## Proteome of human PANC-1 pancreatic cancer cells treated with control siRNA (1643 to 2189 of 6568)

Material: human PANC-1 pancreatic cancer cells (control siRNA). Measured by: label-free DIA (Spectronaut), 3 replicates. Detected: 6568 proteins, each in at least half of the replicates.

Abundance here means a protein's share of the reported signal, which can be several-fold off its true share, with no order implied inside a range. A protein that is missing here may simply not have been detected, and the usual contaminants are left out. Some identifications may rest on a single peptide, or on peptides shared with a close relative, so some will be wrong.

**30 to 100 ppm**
- ABHD10 [Q9NUJ1]
- ABHD14B [Q96IU4]
- ACO1 [P21399]
- ACOT13 [Q9NPJ3]
- ACOT9 [Q9Y305]
- ACOX1 [Q15067]
- ACTR10 [Q9NZ32]
- ADA [P00813]
- ADAR [P55265]
- ADK [P55263]
- AFAP1L2 [Q8N4X5]
- AGO2 [Q9UKV8]
- AK1 [P00568]
- AKAP8L [Q9ULX6]
- AKR7A2 [O43488]
- ALDH7A1 [P49419]
- AP1B1 [Q10567]
- AP1G1 [O43747]
- AP2A2 [O94973]
- AP2S1 [P53680]
- AP3S1 [Q92572]
- APP [P05067]
- AQR [O60306]
- ARAP2 [Q8WZ64]
- ARF6 [P62330]
- ARFGAP1 [Q8N6T3]
- ARHGAP17 [Q68EM7]
- ARHGAP29 [Q52LW3]
- ARHGEF6 [Q15052]
- ARL2 [P36404]
- ARPP19 [P56211]
- ATAD1 [Q8NBU5]
- ATG16L1 [Q676U5]
- ATG5 [Q9H1Y0]
- ATL2 [Q8NHH9]
- ATP2C1 [P98194]
- ATP5ME [P56385]
- ATP5MF [P56134]
- ATP6AP2 [O75787]
- ATP6V1C1 [P21283]
- ATP6V1E1 [P36543]
- ATP6V1G1 [O75348]
- ATR [Q13535]
- ATXN10 [Q9UBB4]
- BAIAP2L1 [Q9UHR4]
- BAZ1B [Q9UIG0]
- BCL10 [O95999]
- BCS1L [Q9Y276]
- BIRC6 [Q9NR09]
- BPNT2 [Q9NX62]
- BYSL [Q13895]
- CALCOCO2 [Q13137]
- CAMK2D [Q13557]
- CAP2 [P40123]
- CARHSP1 [Q9Y2V2]
- CARM1 [Q86X55]
- CASP3 [P42574]
- CASP8 [Q14790]
- CBFB [Q13951]
- CBR3 [O75828]
- CBX1 [P83916]
- CCDC47 [Q96A33]
- CCDC83 [Q8IWF9]
- CCDC86 [Q9H6F5]
- CCNA2 [P20248]
- CCNB1 [P14635]
- CD109 [Q6YHK3]
- CD2AP [Q9Y5K6]
- CDC5L [Q99459]
- CDC73 [Q6P1J9]
- CDK5 [Q00535]
- CDKN2AIP [Q9NXV6]
- CES1P1 [Q9UKY3]
- CFAP20 [Q9Y6A4]
- CHD4 [Q14839]
- CHERP [Q8IWX8]
- CHID1 [Q9BWS9]
- CHMP2A [O43633]
- CHMP4A [Q9BY43]
- CHMP4B [Q9H444]
- CHMP5 [Q9NZZ3]
- CHP1 [Q99653]
- CIP2A [Q8TCG1]
- CIRBP [Q14011]
- CLPTM1L [Q96KA5]
- CLPX [O76031]
- CNOT1 [A5YKK6]
- COA4 [Q9NYJ1]
- COMMD4 [Q9H0A8]
- COPS3 [Q9UNS2]
- COPS6 [Q7L5N1]
- COPS7B [Q9H9Q2]
- COX6C [P09669]
- CPSF1 [Q10570]
- CRYBG1 [Q9Y4K1]
- CSTF2 [P33240]
- CSTF3 [Q12996]
- CTNNBL1 [Q8WYA6]
- CUL4A [Q13619]
- CUL4B [Q13620]
- CUL5 [Q93034]
- CYB5R1 [Q9UHQ9]
- CYB5R2 [Q6BCY4]
- CYSTM1 [Q9H1C7]
- CZIB [Q9NWV4]
- DAP3 [P51398]
- DCAF7 [P61962]
- DCPS [Q96C86]
- DCTN4 [Q9UJW0]
- DDX10 [Q13206]
- DDX24 [Q9GZR7]
- DENR [O43583]
- DFFA [O00273]
- DHFR [P00374]
- DHPS [P49366]
- DHRS7 [Q9Y394]
- DHX16 [O60231]
- DHX29 [Q7Z478]
- DHX8 [Q14562]
- DIAPH1 [O60610]
- DKC1 [O60832]
- DNAAF5 [Q86Y56]
- DNAH6 [Q9C0G6]
- DNAJA3 [Q96EY1]
- DNAJA4 [Q8WW22]
- DNAJC13 [O75165]
- DNASE2 [O00115]
- DNM2 [P50570]
- DNMT1 [P26358]
- DNPEP [Q9ULA0]
- DPM1 [O60762]
- DPP9 [Q86TI2]
- DPY19L1 [Q2PZI1]
- DR1 [Q01658]
- DRG2 [P55039]
- DST [Q03001]
- DYSF [O75923]
- EBNA1BP2 [Q99848]
- EBP [Q15125]
- ECPAS [Q5VYK3]
- EDC3 [Q96F86]
- EDC4 [Q6P2E9]
- EIF2B2 [P49770]
- EIF2B3 [Q9NR50]
- ELAC2 [Q9BQ52]
- ENO2 [P09104]
- ENOPH1 [Q9UHY7]
- ENSA [O43768]
- EPS15 [P42566]
- EPS8L2 [Q9H6S3]
- ERAP1 [Q9NZ08]
- EXOC4 [Q96A65]
- FAM162A [Q96A26]
- FAM3C [Q92520]
- FDFT1 [P37268]
- FKBP8 [Q14318]
- FMNL1 [O95466]
- FNDC3B [Q53EP0]
- FTH1 [P02794]
- FTSJ3 [Q8IY81]
- FUBP3 [Q96I24]
- FUNDC2 [Q9BWH2]
- GAPVD1 [Q14C86]
- GEMIN5 [Q8TEQ6]
- GFUS [Q13630]
- GGPS1 [O95749]
- GHITM [Q9H3K2]
- GMPR2 [Q9P2T1]
- GNA11 [P29992]
- GNAO1 [P09471]
- GNG12 [Q9UBI6]
- GNL1 [P36915]
- GOLGB1 [Q14789]
- GPAT3 [Q53EU6]
- GPC1 [P35052]
- GPD2 [P43304]
- GPHN [Q9NQX3]
- GRWD1 [Q9BQ67]
- GSR [P00390]
- HCCS [P53701]
- HCFC1 [P51610]
- HDGFL2 [Q7Z4V5]
- HECTD3 [Q5T447]
- HGS [O14964]
- HIGD1A [Q9Y241]
- HMGA2 [P52926]
- HMGCR [P04035]
- HMGN3 [Q15651]
- HSPBP1 [Q9NZL4]
- HUWE1 [Q7Z6Z7]
- HYPK [Q9NX55]
- IDH3G [P51553]
- IER3IP1 [Q9Y5U9]
- IFI35 [P80217]
- IFITM3 [Q01628]
- IFT88 [Q13099]
- IKBIP [Q70UQ0]
- ILKAP [Q9H0C8]
- IMUP [Q9GZP8]
- INTS2 [Q9H0H0]
- IPO4 [Q8TEX9]
- ISG15 [P05161]
- IST1 [P53990]
- ITPR3 [Q14573]
- JMJD6 [Q6NYC1]
- KHDRBS3 [O75525]
- KIAA0319L [Q8IZA0]
- KIF14 [Q15058]
- KMT2A [Q03164]
- KPNA4 [O00629]
- L1CAM [P32004]
- L3HYPDH [Q96EM0]
- LANCL2 [Q9NS86]
- LAS1L [Q9Y4W2]
- LGALS8 [O00214]
- LNPEP [Q9UIQ6]
- LRPAP1 [P30533]
- LRRFIP1 [Q32MZ4]
- LRRFIP2 [Q9Y608]
- LSG1 [Q9H089]
- LSM4 [Q9Y4Z0]
- LSM6 [P62312]
- LUZP1 [Q86V48]
- M6PR [P20645]
- MAD2L1 [Q13257]
- MAGED2 [Q9UNF1]
- MAGT1 [Q9H0U3]
- MAIP1 [Q8WWC4]
- MANF [P55145]
- MAP1LC3B2/MAP1LC3B [A6NCE7]
- MAP2K3 [P46734]
- MAPK1IP1L [Q8NDC0]
- MARCKS [P29966]
- MCCC2 [Q9HCC0]
- MDN1 [Q9NU22]
- MEAK7 [Q6P9B6]
- MEMO1 [Q9Y316]
- MESD [Q14696]
- MLEC [Q14165]
- MORF4L2 [Q15014]
- MRE11 [P49959]
- MRPL10 [Q7Z7H8]
- MRPL19 [P49406]
- MRPL37 [Q9BZE1]
- MRPL38 [Q96DV4]
- MRPL39 [Q9NYK5]
- MRPL43 [Q8N983]
- MRPL45 [Q9BRJ2]
- MRPL47 [Q9HD33]
- MRPL9 [Q9BYD2]
- MRPS2 [Q9Y399]
- MRPS23 [Q9Y3D9]
- MSH2 [P43246]
- MTHFD1L [Q6UB35]
- MTOR [P42345]
- MYADM [Q96S97]
- MYEF2 [Q9P2K5]
- MYH14 [Q7Z406]
- MYO1E [Q12965]
- NAA25 [Q14CX7]
- NACA2 [Q9H009]
- NAE1 [Q13564]
- NCAPD2 [Q15021]
- NCAPG [Q9BPX3]
- NCOA5 [Q9HCD5]
- NCSTN [Q92542]
- NDC80 [O14777]
- NDRG3 [Q9UGV2]
- NDUFA8 [P51970]
- NDUFB3 [O43676]
- NDUFB4 [O95168]
- NDUFB5 [O43674]
- NDUFB8 [O95169]
- NDUFC2 [O95298]
- NDUFS1 [P28331]
- NDUFS2 [O75306]
- NDUFS7 [O75251]
- NDUFS8 [O00217]
- NDUFV1 [P49821]
- NHERF1 [O14745]
- NHERF2 [Q15599]
- NHLRC2 [Q8NBF2]
- NIF3L1 [Q9GZT8]
- NIFK [Q9BYG3]
- NIPSNAP1 [Q9BPW8]
- NKRF [O15226]
- NLN [Q9BYT8]
- NMD3 [Q96D46]
- NMRAL1 [Q9HBL8]
- NOL6 [Q9H6R4]
- NPTN [Q9Y639]
- NQO1 [P15559]
- NQO2 [P16083]
- NRDC [O43847]
- NT5C2 [P49902]
- NUCB1 [Q02818]
- NUCKS1 [Q9H1E3]
- NUDT2 [P50583]
- NUFIP2 [Q7Z417]
- NUMA1 [Q14980]
- NUP133 [Q8WUM0]
- NUP153 [P49790]
- NUP155 [O75694]
- NUP43 [Q8NFH3]
- NUP50 [Q9UKX7]
- NXN [Q6DKJ4]
- OBSCN [Q5VST9]
- OCIAD1 [Q9NX40]
- OCRL [Q01968]
- OGT [O15294]
- OPA1 [O60313]
- OSBP [P22059]
- OSM [P13725]
- OSTC [Q9NRP0]
- OXCT1 [P55809]
- P4HA1 [P13674]
- P4HA2 [O15460]
- PAFAH1B2 [P68402]
- PARD6B [Q9BYG5]
- PAXBP1 [Q9Y5B6]
- PCYT2 [Q99447]
- PDLIM7 [Q9NR12]
- PDS5B [Q9NTI5]
- PDXK [O00764]
- PEF1 [Q9UBV8]
- PELO [Q9BRX2]
- PGK2 [P07205]
- PGM2 [Q96G03]
- PHPT1 [Q9NRX4]
- PIGO [Q8TEQ8]
- PIR [O00625]
- PLAA [Q9Y263]
- PLK1 [P53350]
- PMPCA [Q10713]
- PNN [Q9H307]
- PNO1 [Q9NRX1]
- POLR1A [O95602]
- POLR1G [O15446]
- POLR2B [P30876]
- POLR2E [P19388]
- PPA2 [Q9H2U2]
- PPAN [Q9NQ55]
- PPAT [Q06203]
- PPIG [Q13427]
- PPL [O60437]
- PPP1CB [P62140]
- PPP2R5D [Q14738]
- PPP5C [P53041]
- PPP6C [O00743]
- PQBP1 [O60828]
- PRAF2 [O60831]
- PRC1 [O43663]
- PRKAA1 [Q13131]
- PRKAB1 [Q9Y478]
- PRKAG2 [Q9UGJ0]
- PRP4K [Q13523]
- PRPF4 [O43172]
- PRRC1 [Q96M27]
- PRRC2A [P48634]
- PRRC2C [Q9Y520]
- PSMD9 [O00233]
- PSME4 [Q14997]
- PSMF1 [Q92530]
- PSMG1 [O95456]
- PSMG2 [Q969U7]
- PTGR1 [Q14914]
- PTPN11 [Q06124]
- PTPN23 [Q9H3S7]
- PTRH2 [Q9Y3E5]
- PTRHD1 [Q6GMV3]
- PURB [Q96QR8]
- PWP1 [Q13610]
- QDPR [P09417]
- RAB13 [P51153]
- RAB23 [Q9ULC3]
- RAB32 [Q13637]
- RAB3GAP2 [Q9H2M9]
- RAB4A [P20338]
- RAB5B [P61020]
- RABIF [P47224]
- RANBP2 [P49792]
- RANBP3 [Q9H6Z4]
- RAP2B [P61225]
- RBM17 [Q96I25]
- RBM22 [Q9NW64]
- RBM25 [P49756]
- RBM28 [Q9NW13]
- RCN2 [Q14257]
- REL [Q04864]
- RFC2 [P35250]
- RFC3 [P40938]
- RFC4 [P35249]
- RFC5 [P40937]
- RHOT2 [Q8IXI1]
- RIC8B [Q9NVN3]
- RNF2 [Q99496]
- ROCK2 [O75116]
- ROMO1 [P60602]
- RPA3 [P35244]
- RPAP3 [Q9H6T3]
- RPE [Q96AT9]
- RPP30 [P78346]
- RPRD1B [Q9NQG5]
- RPS29 [P62273]
- RRAS2 [P62070]
- RRBP1 [Q9P2E9]
- RRM1 [P23921]
- RRP1 [P56182]
- RTRAF [Q9Y224]
- RUFY1 [Q96T51]
- SAMD4B [Q5PRF9]
- SAMHD1 [Q9Y3Z3]
- SAMM50 [Q9Y512]
- SCAMP1 [O15126]
- SCARB1 [Q8WTV0]
- SCARB2 [Q14108]
- SCFD1 [Q8WVM8]
- SEC11A [P67812]
- SEC16A [O15027]
- SEC61G [P60059]
- SELENOI [Q9C0D9]
- SEMA4B [Q9NPR2]
- SERPINB8 [P50452]
- SF3B6 [Q9Y3B4]
- SFSWAP [Q12872]
- SGF29 [Q96ES7]
- SH3BP4 [Q9P0V3]
- SHTN1 [A0MZ66]
- SKIC8 [Q9GZS3]
- SLC12A4 [Q9UP95]
- SLC25A10 [Q9UBX3]
- SLC25A24 [Q6NUK1]
- SLC25A4 [P12235]
- SLIRP [Q9GZT3]
- SMAD3 [P84022]
- SMARCA1 [P28370]
- SMARCC1 [Q92922]
- SMN1 [Q16637]
- SMNDC1 [O75940]
- SNAP23 [O00161]
- SNAP47 [Q5SQN1]
- SNRPA [P09012]
- SNRPC [P09234]
- SNTB2 [Q13425]
- SNX6 [Q9UNH7]
- SNX9 [Q9Y5X1]
- SPC24 [Q8NBT2]
- SPCS1 [Q9Y6A9]
- SRP54 [P61011]
- SRPK1 [Q96SB4]
- SRRM1 [Q8IYB3]
- SRSF5 [Q13243]
- SSR2 [P43308]
- SSR3 [Q9UNL2]
- STAT5A [P42229]
- STAU1 [O95793]
- STRN [O43815]
- SUCLA2 [Q9P2R7]
- SUCLG1 [P53597]
- SUMF2 [Q8NBJ7]
- SUPT6H [Q7KZ85]
- TANC2 [Q9HCD6]
- TAOK1 [Q7L7X3]
- TAP1 [Q03518]
- TAP2 [Q03519]
- TBC1D15 [Q8TC07]
- TBCD [Q9BTW9]
- TBCE [Q15813]
- TBL1XR1 [Q9BZK7]
- TBL2 [Q9Y4P3]
- TERF2 [Q15554]
- TEX264 [Q9Y6I9]
- THOC1 [Q96FV9]
- THOP1 [P52888]
- TIMM21 [Q9BVV7]
- TIMM44 [O43615]
- TIMM8A [O60220]
- TIPRL [O75663]
- TJP2 [Q9UDY2]
- TM9SF2 [Q99805]
- TMA7 [Q9Y2S6]
- TMEM126A [Q9H061]
- TMEM14C [Q9P0S9]
- TMEM205 [Q6UW68]
- TMEM33 [P57088]
- TNS3 [Q68CZ2]
- TOMM20 [Q15388]
- TOMM22 [Q9NS69]
- TOMM34 [Q15785]
- TPM2 [P07951]
- TPX2 [Q9ULW0]
- TRIM16 [O95361]
- TRIM21 [P19474]
- TRIM25 [Q14258]
- TRIM47 [Q96LD4]
- TRIO [O75962]
- TRIT1 [Q9H3H1]
- TSFM [P43897]
- TSG101 [Q99816]
- TSN [Q15631]
- TSNAX [Q99598]
- TTLL12 [Q14166]
- TUBG1 [P23258]
- TXLNA [P40222]
- UBAP2 [Q5T6F2]
- UBASH3B [Q8TF42]
- UBE2D3 [P61077]
- UBE2E1 [P51965]
- UBE2G1 [P62253]
- UBE2S [Q16763]
- UBE3C [Q15386]
- UBIAD1 [Q9Y5Z9]
- UBLCP1 [Q8WVY7]
- UBTF [P17480]
- UBXN1 [Q04323]
- UNC45A [Q9H3U1]
- USP10 [Q14694]
- USP8 [P40818]
- USP9X [Q93008]
- UTP18 [Q9Y5J1]
- VAMP7 [P51809]
- VKORC1 [Q9BQB6]
- VMP1 [Q96GC9]
- VPS26B [Q4G0F5]
- VPS52 [Q8N1B4]
- WASF2 [Q9Y6W5]
- WDCP [Q9H6R7]
- WDFY1 [Q8IWB7]
- WDR11 [Q9BZH6]
- WDR12 [Q9GZL7]
- WDR18 [Q9BV38]
- WDR3 [Q9UNX4]
- WDR5 [P61964]
- WRNIP1 [Q96S55]
- XPO5 [Q9HAV4]
- XPOT [O43592]
- YARS2 [Q9Y2Z4]
- YBX3 [P16989]
- YES1 [P07947]
- YIPF5 [Q969M3]
- YRDC [Q86U90]
- ZC3H15 [Q8WU90]
- ZDHHC20 [Q5W0Z9]
- ZFPL1 [O95159]
- ZNF326 [Q5BKZ1]
- ZNF706 [Q9Y5V0]
- ZNF723 [P0DPD5]